**ESCO1 (N-acetyltransferase ESCO1), Homo sapiens**

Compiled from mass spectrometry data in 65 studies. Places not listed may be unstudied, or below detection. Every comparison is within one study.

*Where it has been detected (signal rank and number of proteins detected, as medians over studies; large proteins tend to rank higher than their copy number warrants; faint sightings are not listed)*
• hepatic stellate cells — #1200 of 6400 (1 study)
• 293T cells (Homo sapiens with Severe acute respiratory syndrome coronavirus 2) — #2000 of 7600 (1 study)
• 293T cells — #2300 of 7600 (1 study)
• pancreatic cancer cells — #2400 of 6300 (1 study)
• MOLT-4 cells — #2500 of 6100 (1 study)
• JJN-3 cells — #3100 of 8400 (1 study)
• hepatocyte spheroids — #2000 of 3200 (1 study)
• LP-1 cells — #3400 of 8100 (1 study)
• RC-K8 cells — #3400 of 7800 (1 study)
• liver sinusoidal endothelial cells — #3300 of 6800 (1 study)
• Huh7 cells (Homo sapiens with Severe acute respiratory syndrome coronavirus 2) — #3500 of 7600 (1 study)
• K562 cells — #3800 of 8200 (2 studies, 2800 to 4900)
• 22Rv1 cells — #3400 of 6100 (2 studies, 2100 to 4700)
• A549 cells (Homo sapiens with Simian adenovirus Y25 with Severe acute respiratory syndrome coronavirus 2) — #3600 of 6400 (1 study)
• OCI-Ly1 cells — #4000 of 7900 (1 study)
• BT-20 cells — #4100 of 8100 (1 study)
• 1BR3-hTERT cells — #4000 of 7400 (1 study)
• NCI-H929 cells — #4300 of 8500 (1 study)
• Huh7 cells — #4500 of 9200 (2 studies, 3400 to 5600)
• cultured cancer cells — #4300 of 8300 (1 study)
• Caco-2 cells — #4100 of 7100 (2 studies, 4100 to 4200)
• Caco-2 cells (Homo sapiens with Severe acute respiratory syndrome coronavirus 2) — #4200 of 7400 (1 study)
• germinal vesicle oocytes — #4000 of 6000 (1 study)
• OPM-2 cells — #4700 of 8100 (1 study)
• HEK293T cells — #4700 of 8100 (4 studies, 3300 to 5800)
• MDA-MB-231 cells — #5100 of 9400 (3 studies, 4200 to 5400)
• trophectoderm-like cells — #4900 of 8600 (1 study)
• D283 Med cells — #5200 of 9600 (1 study)
• U937 cells — #4600 of 7300 (1 study)
• induced pluripotent stem cells — #5400 of 9600 (2 studies, 4800 to 5900)
• T-ALL cells — #4800 of 7500 (1 study)
• KCNR cells — #5200 of 8700 (1 study)
• SW480 cells — #4700 of 6900 (1 study)
• NALM-6 cells — #5100 of 8100 (1 study)
• Calu-3 cells (Homo sapiens with Severe acute respiratory syndrome coronavirus 2) — #5000 of 7400 (1 study)
• A375 cells — #5700 of 9000 (1 study)
• MCF7 cells — #5600 of 8700 (2 studies, 5300 to 5900)
• embryoid bodies — #5900 of 9500 (1 study)
• HCT116 cells — #6100 of 9900 (2 studies, 5300 to 7000)
• MAST109 cells — #5800 of 8700 (1 study)
• HEK293 cells — #6200 of 9800 (2 studies, 6000 to 6400)
• NCI-H660 cells — #6200 of 9500 (1 study)
• SH-SY5Y cells — #6100 of 9000 (2 studies, 5800 to 6500)
• iPSC-derived cardiomyocytes — #6900 of 11000 (1 study)
• 1321N1 cells — #6900 of 11000 (1 study)

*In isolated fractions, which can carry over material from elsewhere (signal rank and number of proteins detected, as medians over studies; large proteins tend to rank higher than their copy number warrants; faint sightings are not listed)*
• Huh7 cells, nucleus — #900 of 4200 (1 study)

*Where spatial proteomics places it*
• nucleus — NCI-H1975 cells, NCI-H2009 cells, NCI-H727 cells, HEK293 cells
• nucleus, including speckles — HCC827 cells, MCF7 cells, NCI-H322 cells

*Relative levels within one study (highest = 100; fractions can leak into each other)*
• fractions of neural stem cells: nucleus 100, whole 23, cytosol 11

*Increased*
• osteogenic induction for 14 days vs growth medium (day 0), mock control cells [human ASC/TERT1 adipose-derived mesenchymal stem cells carrying an empty vector]: quantified only in mock day 14 (n=3)
• SARS-CoV-2 infection (24 h) vs mock [human Calu-3 cells]: 1.6× (n=3)
• auxin-induced UPF1 depletion (18 h) vs DMSO [human HCT116 cells with auxin-inducible degron-tagged UPF1]: 1.8× (n=5)
• cPDS vs untreated [human HEK293T cells]: 1.5× (n=5)
• day 4 of differentiation vs day 0 iPSCs [human Ff-I01 iPSCs differentiated into hepatocyte-like cells in 2D culture]: 1.7× (n=2)
• day 11 of differentiation vs day 0 iPSCs [human Ff-I01 iPSCs differentiated into hepatocyte-like cells in 2D culture]: 1.9× (n=3)
• large cell neuroendocrine carcinoma vs adenocarcinoma [early-stage non-small cell lung cancer tumours]: 1.4× (n=10)
• 500 nM decitabine vs untreated [human SKOV3-IP1 ovarian cancer cells]: quantified only in decitabine (n=3)

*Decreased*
• alpha variant SARS-CoV-2 (7 days) vs not infected [human Calu-3 lung adenocarcinoma cells]: 1.3× (n=3)
• hypoxia (1% O2, 1 week) vs normoxia (21% O2) [human HEK293 wild-type cells]: 1.7× (n=3)
• day 1 vs day 0 of neuronal differentiation [H9 human embryonic stem cells differentiating into induced neurons by NGN2 induction]: 1.5× (n=2)
• day 2 vs day 0 of neuronal differentiation [H9 human embryonic stem cells differentiating into induced neurons by NGN2 induction]: 2× (n=2)
• day 4 vs day 0 of neuronal differentiation [H9 human embryonic stem cells differentiating into induced neurons by NGN2 induction]: 1.6× (n=2)
• day 6 vs day 0 of neuronal differentiation [H9 human embryonic stem cells differentiating into induced neurons by NGN2 induction]: 2.2× (n=2); this study has 3 more such comparisons
• iPSC 201B7 vs parental dermal fibroblasts [human induced pluripotent stem cells 201B7 vs human dermal fibroblasts HDF1388 in culture]: 3.5× (n=3)
• iPSC-derived endothelial cells (day 21) vs undifferentiated iPSCs [human iPSC-derived endothelial cells vs human induced pluripotent stem cells]: quantified only in iPSC (n=3)
• day 17 of differentiation vs day 0 [human induced pluripotent stem cells differentiated into keratinocytes in culture]: 1.7× (n=5)
• 1000 nM PTN vs untreated [human iPSC-derived microglia-like cells]: 1.7× (n=4)
• chronic BRAF-inhibitor resistant vs parental, both DMSO-treated [human K029A melanoma cells]: 1.9× (n=3)
• palbociclib (7 days) vs DMSO, in serum-containing medium [human MDA-MB-231 breast cancer cells]: 1.5× (n=2)
• palbociclib (7 days) vs DMSO, serum-free medium for the last 24 h [human MDA-MB-231 breast cancer cells]: 1.3× (n=3)

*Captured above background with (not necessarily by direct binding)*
• EZH2 ProtA-TurboID vs IgG control, after DMSO [human NCI-H69 small cell lung cancer cells]: 3.8× (n=3)

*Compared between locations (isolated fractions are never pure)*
• nucleus vs cytosol, resting cells [Homo sapiens CD4+ T cells]: 11× higher (n=3)
• nucleus vs whole cell input [human neural stem cells]: 4.3× higher (n=4)
• nucleus vs cytosol [human neural stem cells]: 9.2× higher (n=4)

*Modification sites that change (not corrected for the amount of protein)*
• S200 phosphorylation (Q5FWF5): 10% serum (10 min) vs untreated [human DLD-1 cells]: 1.7× lower (n=4)
• S200 phosphorylation (Q5FWF5): 10% serum (10 min) vs untreated [human HaCaT cells]: 2.6× lower (n=4)
• S200 phosphorylation (Q5FWF5): MRTX1257 (24 h) vs DMSO [human MIA PaCa-2 pancreatic cancer cells]: 1.4× lower (n=4)
• S200 phosphorylation (Q5FWF5): copanlisib (24 h) vs vehicle control (24 h) [human pancreatic ductal adenocarcinoma cells]: 2.3× lower (n=3)
• S200 phosphorylation (Q5FWF5): copanlisib plus subasumstat (24 h) vs vehicle control (24 h) [human pancreatic ductal adenocarcinoma cells]: 1.8× lower (n=3)